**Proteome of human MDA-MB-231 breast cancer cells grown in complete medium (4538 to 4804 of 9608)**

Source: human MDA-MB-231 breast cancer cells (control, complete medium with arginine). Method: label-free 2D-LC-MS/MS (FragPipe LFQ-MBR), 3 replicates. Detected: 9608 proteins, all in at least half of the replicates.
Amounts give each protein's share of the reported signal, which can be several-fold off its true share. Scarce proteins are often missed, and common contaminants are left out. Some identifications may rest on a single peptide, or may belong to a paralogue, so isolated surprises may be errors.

  NSMCE4A, Non-structural maintenance of chromosomes element 4 homolog A	13 ppm
  ARRDC1, Arrestin domain-containing protein 1	13 ppm
  TMEM192, Transmembrane protein 192	13 ppm
  IKBKB, Inhibitor of nuclear factor kappa-B kinase subunit beta	13 ppm
  MINDY3, Ubiquitin carboxyl-terminal hydrolase MINDY-3	13 ppm
  ENST00000445488.2	13 ppm
  SNX17, Sorting nexin-17	13 ppm
  ALG9, Alpha-1,2-mannosyltransferase ALG9	13 ppm
  GLE1, mRNA export factor GLE1	13 ppm
  PHF23, PHD finger protein 23	13 ppm
  GTPBP10, GTP-binding protein 10	13 ppm
  ENST00000409359.1	13 ppm
  ELP6, Elongator complex protein 6	13 ppm
  BPHL, Serine hydrolase BPHL	13 ppm
  EEFSEC, Selenocysteine-specific elongation factor	13 ppm
  SNX18, Sorting nexin-18	13 ppm
  ZNF787, Zinc finger protein 787	13 ppm
  ZMIZ1, Zinc finger MIZ domain-containing protein 1	13 ppm
  HSPA12A, Heat shock 70 kDa protein 12A	13 ppm
  CHM, Rab proteins geranylgeranyltransferase component A 1	13 ppm
  PLEKHF2, Pleckstrin homology domain-containing family F member 2	13 ppm
  DUS2, tRNA-dihydrouridine(20) synthase [NAD(P)+]-like	13 ppm
  KIF4A, Chromosome-associated kinesin KIF4A	12 ppm
  EFNB1, Ephrin-B1	12 ppm
  LYSMD2, LysM and putative peptidoglycan-binding domain-containing protein 2	12 ppm
  TRRAP, Transformation/transcription domain-associated protein	12 ppm
  ARAP3, Arf-GAP with Rho-GAP domain, ANK repeat and PH domain-containing protein 3	12 ppm
  ZWILCH, Protein zwilch homolog	12 ppm
  SORT1, Sortilin	12 ppm
  ENST00000450189.1	12 ppm
  DHX32, Putative pre-mRNA-splicing factor ATP-dependent RNA helicase DHX32	12 ppm
  IGFN1, Immunoglobulin-like and fibronectin type III domain-containing protein 1	12 ppm
  KLF16, Krueppel-like factor 16	12 ppm
  GPAT3, Glycerol-3-phosphate acyltransferase 3	12 ppm
  OXSM, 3-oxoacyl-[acyl-carrier-protein] synthase, mitochondrial	12 ppm
  AKAP10, A-kinase anchor protein 10, mitochondrial	12 ppm
  VPS50, Syndetin	12 ppm
  BLOC1S5, Biogenesis of lysosome-related organelles complex 1 subunit 5	12 ppm
  PMF1, Polyamine-modulated factor 1	12 ppm
  CSGALNACT2, Chondroitin sulfate N-acetylgalactosaminyltransferase 2	12 ppm
  PARL, Presenilin-associated rhomboid-like protein, mitochondrial	12 ppm
  ENST00000369446.2	12 ppm
  ERG28, Ergosterol biosynthetic protein 28 homolog	12 ppm
  FRMD8, FERM domain-containing protein 8	12 ppm
  TRADD, Tumor necrosis factor receptor type 1-associated DEATH domain protein	12 ppm
  ABHD6, Monoacylglycerol lipase ABHD6	12 ppm
  UBE2G2, Ubiquitin-conjugating enzyme E2 G2	12 ppm
  KIAA1671, Uncharacterized protein KIAA1671	12 ppm
  MTA3, Metastasis-associated protein MTA3	12 ppm
  PTPRK, Receptor-type tyrosine-protein phosphatase kappa	12 ppm
  CRACR2A, EF-hand calcium-binding domain-containing protein 4B	12 ppm
  GOLGA1, Golgin subfamily A member 1	12 ppm
  UIMC1, BRCA1-A complex subunit RAP80	12 ppm
  ZCCHC9, Zinc finger CCHC domain-containing protein 9	12 ppm
  ANAPC2, Anaphase-promoting complex subunit 2	12 ppm
  TDRD3, Tudor domain-containing protein 3	12 ppm
  RSRC1, Serine/Arginine-related protein 53	12 ppm
  AP1AR, AP-1 complex-associated regulatory protein	12 ppm
  DERL2, Derlin-2	12 ppm
  ALDH4A1, Delta-1-pyrroline-5-carboxylate dehydrogenase, mitochondrial	12 ppm
  SLC41A3, Solute carrier family 41 member 3	12 ppm
  ENST00000415811.2	12 ppm
  WIZ, Protein Wiz	12 ppm
  MTFP1, Mitochondrial fission process protein 1	12 ppm
  COMMD10, COMM domain-containing protein 10	12 ppm
  NT5C3B, 7-methylguanosine phosphate-specific 5'-nucleotidase	12 ppm
  RALBP1, RalA-binding protein 1	12 ppm
  NOA1, Nitric oxide-associated protein 1	12 ppm
  SPIRE1, Protein spire homolog 1	12 ppm
  TRMT61B, tRNA (adenine(58)-N(1))-methyltransferase, mitochondrial	12 ppm
  SH3PXD2B, SH3 and PX domain-containing protein 2B	12 ppm
  ENST00000372414.3	12 ppm
  PNISR, Arginine/serine-rich protein PNISR	12 ppm
  MALT1, Mucosa-associated lymphoid tissue lymphoma translocation protein 1	12 ppm
  TARBP2, RISC-loading complex subunit TARBP2	12 ppm
  RBM19, Probable RNA-binding protein 19	12 ppm
  RAF1, RAF proto-oncogene serine/threonine-protein kinase	12 ppm
  ITSN1, Intersectin-1	12 ppm
  OTULINL, Inactive ubiquitin thioesterase OTULINL	12 ppm
  ARMC10, Armadillo repeat-containing protein 10	12 ppm
  MIOS, GATOR2 complex protein MIOS	12 ppm
  F11R, Junctional adhesion molecule A	12 ppm
  MCAT, Malonyl-CoA-acyl carrier protein transacylase, mitochondrial	12 ppm
  MORF4L2, Mortality factor 4-like protein 2	12 ppm
  HARS2, Histidine--tRNA ligase, mitochondrial	12 ppm
  ENST00000369317.4	12 ppm
  MTG1, Mitochondrial ribosome-associated GTPase 1	12 ppm
  ENST00000381935.3	12 ppm
  DCAKD, Dephospho-CoA kinase domain-containing protein	12 ppm
  FAM20B, Glycosaminoglycan xylosylkinase	12 ppm
  ENST00000329959.4	12 ppm
  ZDHHC13, Palmitoyltransferase ZDHHC13	12 ppm
  CARNMT1, Carnosine N-methyltransferase	12 ppm
  MTA1, Metastasis-associated protein MTA1	12 ppm
  GPT2, Alanine aminotransferase 2	12 ppm
  SP3, Transcription factor Sp3	12 ppm
  BLOC1S3, Biogenesis of lysosome-related organelles complex 1 subunit 3	12 ppm
  OXR1, Oxidation resistance protein 1	12 ppm
  CLP1, Polyribonucleotide 5'-hydroxyl-kinase Clp1	12 ppm
  TEX30, Testis-expressed protein 30	12 ppm
  ENST00000407647.2	12 ppm
  TRAM2, Translocating chain-associated membrane protein 2	12 ppm
  ERN1, Serine/threonine-protein kinase/endoribonuclease IRE1	12 ppm
  RHOT1, Mitochondrial Rho GTPase 1	12 ppm
  IRF2BP1, Interferon regulatory factor 2-binding protein 1	12 ppm
  PRCP, Lysosomal Pro-X carboxypeptidase	12 ppm
  SGSM3, Small G protein signaling modulator 3	12 ppm
  BPTF, Nucleosome-remodeling factor subunit BPTF	12 ppm
  LYRM4, LYR motif-containing protein 4	12 ppm
  NUSAP1, Nucleolar and spindle-associated protein 1	12 ppm
  PEX11B, Peroxisomal membrane protein 11B	12 ppm
  KIAA1549, UPF0606 protein KIAA1549	12 ppm
  TRUB1, Pseudouridylate synthase TRUB1	12 ppm
  FOXK2, Forkhead box protein K2	12 ppm
  PDCL, Phosducin-like protein	12 ppm
  POLR2K, DNA-directed RNA polymerases I, II, and III subunit RPABC4	12 ppm
  SPINT2, Kunitz-type protease inhibitor 2	12 ppm
  CMC4, Cx9C motif-containing protein 4	12 ppm
  RAI1, Retinoic acid-induced protein 1	12 ppm
  RASA3, Ras GTPase-activating protein 3	12 ppm
  DCBLD2, Discoidin, CUB and LCCL domain-containing protein 2	12 ppm
  NSMCE2, E3 SUMO-protein ligase NSE2	12 ppm
  RECQL5, ATP-dependent DNA helicase Q5	12 ppm
  SORBS3, Vinexin	12 ppm
  MRGBP, MRG/MORF4L-binding protein	12 ppm
  TAF2, Transcription initiation factor TFIID subunit 2	12 ppm
  GAN, Gigaxonin	12 ppm
  SLC26A11, Sodium-independent sulfate anion transporter	12 ppm
  ENST00000328273.7	12 ppm
  EXOC6B, Exocyst complex component 6B	12 ppm
  CAVIN2, Caveolae-associated protein 2	12 ppm
  PDRG1, p53 and DNA damage-regulated protein 1	12 ppm
  CPVL, Probable serine carboxypeptidase CPVL	12 ppm
  ACADS, Short-chain specific acyl-CoA dehydrogenase, mitochondrial	12 ppm
  ENST00000509031.1	12 ppm
  GLMN, Glomulin	12 ppm
  ENST00000354520.4	12 ppm
  WIPI1, WD repeat domain phosphoinositide-interacting protein 1	12 ppm
  SKIC3, Superkiller complex protein 3	12 ppm
  CNTNAP1, Contactin-associated protein 1	12 ppm
  MRC2, C-type mannose receptor 2	12 ppm
  H6PD, GDH/6PGL endoplasmic bifunctional protein	12 ppm
  CENPF, Centromere protein F	12 ppm
  APTX, Aprataxin	12 ppm
  VEZF1, Vascular endothelial zinc finger 1	12 ppm
  MRPS18C, Small ribosomal subunit protein bS18m	12 ppm
  ENST00000007633.8	12 ppm
  TRIQK, Triple QxxK/R motif-containing protein	12 ppm
  KIF7, Kinesin-like protein KIF7	12 ppm
  MEN1, Menin	12 ppm
  CYB5R4, Cytochrome b5 reductase 4	12 ppm
  ANAPC4, Anaphase-promoting complex subunit 4	12 ppm
  CAMSAP1, Calmodulin-regulated spectrin-associated protein 1	12 ppm
  TCAF1, TRPM8 channel-associated factor 1	12 ppm
  ACTR8, Actin-related protein 8	12 ppm
  PDZRN4, PDZ domain-containing RING finger protein 4	12 ppm
  DHCR24, Delta(24)-sterol reductase	12 ppm
  ZC3H7B, Zinc finger CCCH domain-containing protein 7B	12 ppm
  CDC42EP3, Cdc42 effector protein 3	12 ppm
  INTS11, Integrator complex subunit 11	12 ppm
  PEX5, Peroxisomal targeting signal 1 receptor	12 ppm
  ELF1, ETS-related transcription factor Elf-1	12 ppm
  SMARCD3, SWI/SNF-related matrix-associated actin-dependent regulator of chromatin subfamily D member 3	12 ppm
  TMEM131, Transmembrane protein 131	11 ppm
  ANKLE2, Ankyrin repeat and LEM domain-containing protein 2	11 ppm
  CDC40, Pre-mRNA-processing factor 17	11 ppm
  STK32C, Serine/threonine-protein kinase 32C	11 ppm
  WIPF2, WAS/WASL-interacting protein family member 2	11 ppm
  FN1, Fibronectin	11 ppm
  CAPN7, Calpain-7	11 ppm
  EI24, Etoposide-induced protein 2.4 homolog	11 ppm
  IFT74, Intraflagellar transport protein 74 homolog	11 ppm
  CAMKK2, Calcium/calmodulin-dependent protein kinase kinase 2	11 ppm
  GTF3C3, General transcription factor 3C polypeptide 3	11 ppm
  ZNFX1, NFX1-type zinc finger-containing protein 1	11 ppm
  ENST00000250156.7	11 ppm
  ZFTRAF1, Zinc finger TRAF-type-containing protein 1	11 ppm
  ARHGEF12, Rho guanine nucleotide exchange factor 12	11 ppm
  KIF13B, Kinesin-like protein KIF13B	11 ppm
  MINPP1, Multiple inositol polyphosphate phosphatase 1	11 ppm
  TGFBRAP1, Transforming growth factor-beta receptor-associated protein 1	11 ppm
  GCDH, Glutaryl-CoA dehydrogenase, mitochondrial	11 ppm
  TRIM38, E3 ubiquitin-protein ligase TRIM38	11 ppm
  MLST8, Target of rapamycin complex subunit LST8	11 ppm
  SETDB1, Histone-lysine N-methyltransferase SETDB1	11 ppm
  USF2, Upstream stimulatory factor 2	11 ppm
  AMFR, E3 ubiquitin-protein ligase AMFR	11 ppm
  DOCK10, Dedicator of cytokinesis protein 10	11 ppm
  ASAH1, Acid ceramidase	11 ppm
  ENST00000397335.3	11 ppm
  INTS6, Integrator complex subunit 6	11 ppm
  CCN2, CCN family member 2	11 ppm
  SUPT20H, Transcription factor SPT20 homolog	11 ppm
  PIK3R1, Phosphatidylinositol 3-kinase regulatory subunit alpha	11 ppm
  TYSND1, Peroxisomal leader peptide-processing protease	11 ppm
  UBE2E1, Ubiquitin-conjugating enzyme E2 E1	11 ppm
  RNF123, E3 ubiquitin-protein ligase RNF123	11 ppm
  SNX15, Sorting nexin-15	11 ppm
  OPHN1, Oligophrenin-1	11 ppm
  COQ8A, Atypical kinase COQ8A, mitochondrial	11 ppm
  PCYOX1L, Prenylcysteine oxidase 1-like	11 ppm
  NKAP, NF-kappa-B-activating protein	11 ppm
  BRD8, Bromodomain-containing protein 8	11 ppm
  ENST00000335016.5	11 ppm
  NCOR1, Nuclear receptor corepressor 1	11 ppm
  MICAL1, [F-actin]-monooxygenase MICAL1	11 ppm
  CYP51A1, Lanosterol 14-alpha demethylase	11 ppm
  YIPF4, Protein YIPF4	11 ppm
  SIRT1, NAD-dependent protein deacetylase sirtuin-1	11 ppm
  VAT1L, Synaptic vesicle membrane protein VAT-1 homolog-like	11 ppm
  RNF31, E3 ubiquitin-protein ligase RNF31	11 ppm
  LRCH3, DISP complex protein LRCH3	11 ppm
  CACTIN, Splicing factor Cactin	11 ppm
  CBX4, E3 SUMO-protein ligase CBX4	11 ppm
  IFT27, Intraflagellar transport protein 27 homolog	11 ppm
  RNF121, E3 ubiquitin ligase RNF121	11 ppm
  SHCBP1, SHC SH2 domain-binding protein 1	11 ppm
  MTIF3, Translation initiation factor IF-3, mitochondrial	11 ppm
  LRRC8C, Volume-regulated anion channel subunit LRRC8C	11 ppm
  CEP250, Centrosome-associated protein CEP250	11 ppm
  MRPL33, Large ribosomal subunit protein bL33m	11 ppm
  BCL9L, B-cell CLL/lymphoma 9-like protein	11 ppm
  FYTTD1, UAP56-interacting factor	11 ppm
  OCLN, Occludin	11 ppm
  ASAP2, Arf-GAP with SH3 domain, ANK repeat and PH domain-containing protein 2	11 ppm
  PRPF18, Pre-mRNA-splicing factor 18	11 ppm
  REEP4, Receptor expression-enhancing protein 4	11 ppm
  HMCES, Abasic site processing protein HMCES	11 ppm
  ATP6V1F, V-type proton ATPase subunit F	11 ppm
  TRIM26, Tripartite motif-containing protein 26	11 ppm
  VWA8, von Willebrand factor A domain-containing protein 8	11 ppm
  JUP, Junction plakoglobin	11 ppm
  BCR, Breakpoint cluster region protein	11 ppm
  ENST00000349938.4	11 ppm
  NEPRO, Nucleolus and neural progenitor protein	11 ppm
  CDC25B, M-phase inducer phosphatase 2	11 ppm
  BLTP3B, Bridge-like lipid transfer protein family member 3B	11 ppm
  DENND5B, DENN domain-containing protein 5B	11 ppm
  POLG2, DNA polymerase subunit gamma-2	11 ppm
  EMC6, ER membrane protein complex subunit 6	11 ppm
  COL7A1, Collagen alpha-1(VII) chain	11 ppm
  RAB4B, Ras-related protein Rab-4B	11 ppm
  TAB1, TGF-beta-activated kinase 1 and MAP3K7-binding protein 1	11 ppm
  PLIN2, Perilipin-2	11 ppm
  TIMMDC1, Complex I assembly factor TIMMDC1, mitochondrial	11 ppm
  MAGED1, Melanoma-associated antigen D1	11 ppm
  COMMD9, COMM domain-containing protein 9	11 ppm
  TBC1D2B, TBC1 domain family member 2B	11 ppm
  PLK4, Serine/threonine-protein kinase PLK4	11 ppm
  TOR1B, Torsin-1B	11 ppm
  AGPAT1, 1-acyl-sn-glycerol-3-phosphate acyltransferase alpha	11 ppm
  JAG1, Protein jagged-1	11 ppm
  TTC9C, Tetratricopeptide repeat protein 9C	11 ppm
  SLC12A4, Solute carrier family 12 member 4	11 ppm
  DMAC2L, ATP synthase subunit s, mitochondrial	11 ppm
  ENST00000394647.3	11 ppm
  RAB29, Ras-related protein Rab-7L1	11 ppm
  CASKIN2, Caskin-2	11 ppm
  XPO6, Exportin-6	11 ppm
  TSEN34, tRNA-splicing endonuclease subunit Sen34	11 ppm
  CWC27, Spliceosome-associated protein CWC27 homolog	11 ppm
  MAML1, Mastermind-like protein 1	11 ppm
  RINT1, RAD50-interacting protein 1	11 ppm
  TIMELESS, Protein timeless homolog	11 ppm
  ZBTB1, Zinc finger and BTB domain-containing protein 1	11 ppm
  EPB41, Protein 4.1	11 ppm
  LTBR, Tumor necrosis factor receptor superfamily member 3	11 ppm